Title: Glutamine synthetase cytosolic isozyme 1-2 (GLN1-2) in Oryza sativa

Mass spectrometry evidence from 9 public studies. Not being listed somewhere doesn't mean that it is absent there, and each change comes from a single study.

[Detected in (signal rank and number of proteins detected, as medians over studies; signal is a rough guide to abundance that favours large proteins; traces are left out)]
• leaf (Oryza sativa with Magnaporthe oryzae) — rank 120 of 2300 (1 study)
• seedling — rank 480 of 4200 (1 study)
• leaf — rank 1100 of 6800 (6 studies, 100 to 2600)
• anther — rank 600 of 1700 (1 study)
• shoot — rank 1700 of 4300 (1 study)
• shoot (Oryza sativa with Rhizoctonia solani) — rank 1700 of 4300 (1 study)

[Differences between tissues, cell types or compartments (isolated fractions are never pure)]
• Oryza sativa; seed vs leaf: 83-fold lower (n=3)